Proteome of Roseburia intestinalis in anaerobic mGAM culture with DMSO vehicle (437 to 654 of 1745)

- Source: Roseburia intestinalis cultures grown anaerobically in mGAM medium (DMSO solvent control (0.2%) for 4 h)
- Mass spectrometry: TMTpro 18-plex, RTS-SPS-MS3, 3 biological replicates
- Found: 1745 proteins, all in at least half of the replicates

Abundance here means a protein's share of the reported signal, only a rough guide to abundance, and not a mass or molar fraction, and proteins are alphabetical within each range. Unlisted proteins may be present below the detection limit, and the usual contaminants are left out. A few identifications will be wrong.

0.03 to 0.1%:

| gene name | protein name |
| --- | --- |
| ade | Adenine deaminase |
| aroC | Chorismate synthase |
| aroE | Shikimate dehydrogenase (NADP(+)) |
| asnB | Asparagine synthase (Glutamine-hydrolyzing) |
| asnS | Asparagine--tRNA ligase |
| atpC | ATP synthase epsilon chain |
| cheB | Protein-glutamate methylesterase/protein-glutamine glutaminase |
| clpP | ATP-dependent Clp protease proteolytic subunit |
| dacA | Diadenylate cyclase |
| dapB | 4-hydroxy-tetrahydrodipicolinate reductase |
| der | GTPase Der |
| dnaJ | Chaperone protein DnaJ |
| eda | 2-dehydro-3-deoxy-phosphogluconate aldolase |
| efp | Elongation factor P |
| fabG | 3-oxoacyl-[acyl-carrier-protein] reductase |
| feoB | Ferrous iron transport protein B |
| fliI | Flagellar protein export ATPase FliI |
| fmt | Methionyl-tRNA formyltransferase |
| fucO | Lactaldehyde reductase |
| gidA | tRNA uridine 5-carboxymethylaminomethyl modification enzyme MnmG |
| glgB | 1,4-alpha-glucan branching enzyme GlgB |
| glgC | Glucose-1-phosphate adenylyltransferase |
| glmM | Phosphoglucosamine mutase |
| hflX | GTPase HflX |
| hisD | Histidinol dehydrogenase |
| hisE | Histidine biosynthesis bifunctional protein HisIE |
| hisF | Imidazole glycerol phosphate synthase subunit HisF |
| ispG | 4-hydroxy-3-methylbut-2-en-1-yl diphosphate synthase (flavodoxin) |
| lepA | Elongation factor 4 |
| lexA | LexA repressor |
| LYS1 | Saccharopine dehydrogenase |
| maf | dTTP/UTP pyrophosphatase |
| manA | Mannose-6-phosphate isomerase |
| metK | S-adenosylmethionine synthase |
| mgtE | Magnesium transporter MgtE |
| miaB | tRNA-2-methylthio-N(6)-dimethylallyladenosine synthase |
| mtnA | Methylthioribose-1-phosphate isomerase |
| murD | UDP-N-acetylmuramoylalanine--D-glutamate ligase |
| murG | UDP-N-acetylglucosamine--N-acetylmuramyl-(pentapeptide) pyrophosphoryl-undecaprenol N-acetylglucosamine transferase |
| mutL | DNA mismatch repair protein MutL |
| mutS | DNA mismatch repair protein MutS |
| mutS2 | Endonuclease MutS2 |
| pdp | Pyrimidine-nucleoside phosphorylase |
| pepD | Xaa-His dipeptidase |
| pflB | Formate acetyltransferase |
| pfp | Pyrophosphate--fructose 6-phosphate 1-phosphotransferase |
| phnC | Phosphonate ABC transporter, ATP-binding protein |
| polA | DNA polymerase I |
| prfA | Peptide chain release factor 1 |
| prfC | Peptide chain release factor 3 |
| proA | Gamma-glutamyl phosphate reductase |
| proB | Glutamate 5-kinase |
| proS | Proline--tRNA ligase |
| pseC | UDP-4-keto-6-deoxy-N-acetylglucosamine 4-aminotransferase |
| pseI | Pseudaminic acid synthase |
| ptsP | Phosphoenolpyruvate-protein phosphotransferase |
| purF | Amidophosphoribosyltransferase |
| pyrC | Dihydroorotase |
| rbfA | Ribosome-binding factor A |
| rfbA | Glucose-1-phosphate thymidylyltransferase |
| rfbG | CDP-glucose 4,6-dehydratase |
| rho | Transcription termination factor Rho |
| rimO | Ribosomal protein S12 methylthiotransferase RimO |
| ROSINTL182_05001 | GAPS4b N-terminal domain-containing protein |
| ROSINTL182_05054 | Band_7_1 domain-containing protein |
| ROSINTL182_05071 | S1 motif domain-containing protein |
| ROSINTL182_05116 | Aminotransferase |
| ROSINTL182_05123 | Aldose 1-epimerase |
| ROSINTL182_05153 | Fibronectin type III domain protein |
| ROSINTL182_05178 | Thioredoxin |
| ROSINTL182_05212 | Radical SAM domain protein |
| ROSINTL182_05254 | Glycosyl hydrolase, family 18 |
| ROSINTL182_05261 | Histidine kinase |
| ROSINTL182_05268 | Methyl-accepting chemotaxis protein signaling domain protein |
| ROSINTL182_05284 | Phosphocarrier, HPr family |
| ROSINTL182_05285 | Phosphoenolpyruvate-dependent sugar phosphotransferase system, EIIA 2 |
| ROSINTL182_05329 | Uncharacterized protein |
| ROSINTL182_05454 | ABC transporter, permease protein |
| ROSINTL182_05455 | ABC transporter, permease protein |
| ROSINTL182_05466 | Formiminotransferase-cyclodeaminase |
| ROSINTL182_05479 | ABC transporter, solute-binding protein |
| ROSINTL182_05493 | Methyl-accepting chemotaxis protein signaling domain protein |
| ROSINTL182_05515 | Thermophilic metalloprotease (M29) |
| ROSINTL182_05537 | Glycosyl hydrolase family 3 N-terminal domain protein |
| ROSINTL182_05547 | Efflux transporter, RND family, MFP subunit |
| ROSINTL182_05583 | Cyclic nucleotide-binding domain-containing protein |
| ROSINTL182_05605 | WbqC-like protein |
| ROSINTL182_05669 | GTP diphosphokinase |
| ROSINTL182_05688 | Kinase, PfkB family |
| ROSINTL182_05761 | ABC transporter, ATP-binding protein |
| ROSINTL182_05790 | Cytidylate kinase |
| ROSINTL182_05801 | ABC transporter, permease protein |
| ROSINTL182_05876 | Sporulation protein YtfJ |
| ROSINTL182_05878 | Ribose/Galactose Isomerase |
| ROSINTL182_05922 | TIGR00255 family protein |
| ROSINTL182_05929 | RNA methyltransferase, RsmD family |
| ROSINTL182_05937 | UPF0313 protein ROSINTL182_05937 |
| ROSINTL182_05969 | Glycosyltransferase, group 2 family protein |
| ROSINTL182_05990 | Metallo-beta-lactamase domain protein |
| ROSINTL182_06016 | ABC_transp_aux domain-containing protein |
| ROSINTL182_06055 | Bacterial group 2 Ig-like protein |
| ROSINTL182_06089 | O-acetylhomoserine aminocarboxypropyltransferase/cysteine synthase |
| ROSINTL182_06100 | Uncharacterized protein |
| ROSINTL182_06111 | PELOTA_1 domain-containing protein |
| ROSINTL182_06117 | Bacterial stress protein |
| ROSINTL182_06151 | Putative UDP-N-acetylglucosamine diphosphorylase/glucosamine-1-phosphate N-acetyltransferase |
| ROSINTL182_06161 | HDIG domain protein |
| ROSINTL182_06183 | Oxidoreductase, aldo/keto reductase family protein |
| ROSINTL182_06203 | HAMP domain-containing protein |
| ROSINTL182_06204 | Methyl-accepting chemotaxis protein signaling domain protein |
| ROSINTL182_06225 | Aminotransferase |
| ROSINTL182_06226 | Putative tRNA (cytidine(34)-2'-O)-methyltransferase |
| ROSINTL182_06269 | EDD domain protein, DegV family |
| ROSINTL182_06374 | Anticodon-binding domain protein |
| ROSINTL182_06382 | ABC transporter, solute-binding protein |
| ROSINTL182_06425 | Alpha amylase, catalytic domain protein |
| ROSINTL182_06438 | Uncharacterized protein |
| ROSINTL182_06482 | Stage 0 sporulation protein A homolog |
| ROSINTL182_06503 | Kinase, PfkB family |
| ROSINTL182_06506 | Cyclic-di-AMP phosphodiesterase |
| ROSINTL182_06512 | Glycosyltransferase, group 2 family protein |
| ROSINTL182_06513 | GroES-like protein |
| ROSINTL182_06515 | Methyltransferase domain protein |
| ROSINTL182_06517 | DegT/DnrJ/EryC1/StrS aminotransferase family protein |
| ROSINTL182_06521 | Glycosyltransferase, group 2 family protein |
| ROSINTL182_06549 | CDP-glycerol:poly(Glycerophosphate) glycerophosphotransferase |
| ROSINTL182_06555 | N-acetylmuramoyl-L-alanine amidase |
| ROSINTL182_06567 | Glycosyltransferase, group 1 family protein |
| ROSINTL182_06573 | Exopolysaccharide biosynthesis polyprenyl glycosylphosphotransferase |
| ROSINTL182_06588 | Putative flagellar operon protein TIGR03826 |
| ROSINTL182_06604 | Putative excinuclease ABC, B subunit |
| ROSINTL182_06794 | Beta-galactosidase trimerisation domain-containing protein |
| ROSINTL182_06808 | Oligoendopeptidase, M3 family |
| ROSINTL182_06843 | UPF0145 protein ROSINTL182_06843 |
| ROSINTL182_06894 | DUF1015 domain-containing protein |
| ROSINTL182_06900 | Peptidase M16 inactive domain protein |
| ROSINTL182_06901 | Presequence protease mitochondrial-type C-terminal domain-containing protein |
| ROSINTL182_06904 | Uncharacterized protein |
| ROSINTL182_06935 | Sugar-binding domain protein |
| ROSINTL182_06953 | Histidine kinase |
| ROSINTL182_06964 | Cache domain protein |
| ROSINTL182_07023 | Na/Pi-cotransporter II-like protein |
| ROSINTL182_07086 | Stage 0 sporulation protein A homolog |
| ROSINTL182_07088 | Stage 0 sporulation protein A homolog |
| ROSINTL182_07226 | Aminotransferase, class I/II |
| ROSINTL182_07234 | CDP-glycerol:poly(Glycerophosphate) glycerophosphotransferase |
| ROSINTL182_07237 | Molecular chaperone |
| ROSINTL182_07242 | NAD dependent epimerase/dehydratase family protein |
| ROSINTL182_07245 | DegT/DnrJ/EryC1/StrS aminotransferase family protein |
| ROSINTL182_07246 | Glycosyltransferase, group 1 family protein |
| ROSINTL182_07267 | FlgN protein |
| ROSINTL182_07302 | Cache domain protein |
| ROSINTL182_07308 | Methyl-accepting chemotaxis protein signaling domain protein |
| ROSINTL182_07352 | Uncharacterized protein |
| ROSINTL182_07368 | CheW-like protein |
| ROSINTL182_07381 | Stage 0 sporulation protein A homolog |
| ROSINTL182_07392 | Magnesium transporter MgtE intracellular domain-containing protein |
| ROSINTL182_07417 | ABC transporter, solute-binding protein |
| ROSINTL182_07545 | Phospho-2-dehydro-3-deoxyheptonate aldolase |
| ROSINTL182_07556 | SH3 domain protein |
| ROSINTL182_07557 | Pseudouridine synthase |
| ROSINTL182_07567 | Polyprenyl synthetase |
| ROSINTL182_07642 | S4 domain protein |
| ROSINTL182_07729 | Heavy metal translocating P-type ATPase |
| ROSINTL182_07735 | Cof-like hydrolase |
| ROSINTL182_07746 | Uncharacterized protein |
| ROSINTL182_07838 | Peptidase, U32 family |
| ROSINTL182_07870 | Rhodanese-like protein |
| ROSINTL182_07877 | Uncharacterized protein |
| ROSINTL182_08054 | Site-specific DNA-methyltransferase (adenine-specific) |
| ROSINTL182_08058 | Fucose_iso_C domain-containing protein |
| ROSINTL182_08070 | RNB-like protein |
| ROSINTL182_08131 | Flagellar Assembly Protein A N-terminal region domain-containing protein |
| ROSINTL182_08135 | Putative ATP synthase F0, A subunit |
| ROSINTL182_08251 | Penicillin-binding protein, transpeptidase domain protein |
| ROSINTL182_08261 | Pyridoxal phosphate homeostasis protein |
| ROSINTL182_08303 | Uncharacterized protein |
| ROSINTL182_08412 | Pyridine nucleotide-disulfide oxidoreductase |
| ROSINTL182_08456 | Bacterial group 2 Ig-like protein |
| ROSINTL182_08457 | UPF0109 protein ROSINTL182_08457 |
| ROSINTL182_08475 | AICARFT/IMPCHase bienzyme |
| ROSINTL182_08479 | UPF0210 protein ROSINTL182_08479 |
| ROSINTL182_08486 | Acyl-CoA thioester hydrolase, YbgC/YbaW family |
| ROSINTL182_08508 | RecF/RecN/SMC N-terminal domain protein |
| ROSINTL182_08514 | Uncharacterized protein |
| ROSINTL182_08643 | Uma2 domain-containing protein |
| ROSINTL182_08698 | E1-E2 ATPase |
| ROSINTL182_08750 | Thioesterase family protein |
| ROSINTL182_08755 | ABC transporter, ATP-binding protein |
| ROSINTL182_08819 | Response regulator |
| ROSINTL182_08846 | Ppx-GppA domain-containing protein |
| ROSINTL182_08887 | Alpha amylase, catalytic domain protein |
| ROSINTL182_09093 | Phosphoribulokinase/uridine kinase family protein |
| ROSINTL182_09102 | Diguanylate cyclase (GGDEF) domain protein |
| ROSINTL182_09125 | Uncharacterized protein |
| ROSINTL182_09130 | Uncharacterized protein |
| ROSINTL182_09152 | ATPase_AAA_core domain-containing protein |
| ROSINTL182_09198 | Murein transglycosylase |
| ROSINTL182_09274 | H-NS histone family protein |
| ROSINTL182_09313 | Prephenate dehydrogenase |
| ROSINTL182_09353 | DNA helicase |
| ROSINTL182_09426 | Methyltransferase domain protein |
| ROSINTL182_09548 | CTP synthase (glutamine hydrolyzing) |
| ROSINTL182_09639 | Uncharacterized protein |
| rpiB | Ribose-5-phosphate isomerase B |
| rplO | 50S ribosomal protein L15 |
| rpmE | 50S ribosomal protein L31 |
| rpsH | 30S ribosomal protein S8 |
| rpsR | 30S ribosomal protein S18 |
| secD | Multifunctional fusion protein |
| secY | Protein translocase subunit SecY |
| smc | Chromosome partition protein Smc |
| speE | Polyamine aminopropyltransferase |
| thiC | Phosphomethylpyrimidine synthase |
| topA | DNA topoisomerase 1 |
| trpB | Tryptophan synthase beta chain |
| trxA | Thioredoxin |
| valS | Valyl-tRNA synthetase |